## Triticum aestivum LOC123171566 AAA+ ATPase domain-containing protein

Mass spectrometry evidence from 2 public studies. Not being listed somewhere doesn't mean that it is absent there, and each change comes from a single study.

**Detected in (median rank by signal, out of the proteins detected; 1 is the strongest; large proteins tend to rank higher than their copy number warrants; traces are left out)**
- leaf	#2700 of 4100 (1 study)
- root	#3500 of 6100 (1 study)

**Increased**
- drought (20% PEG-6000, 8 days) vs control [leaves of hydroponically grown wheat seedlings (cultivar Leningradskaya 6)]: 1.8× (n=3)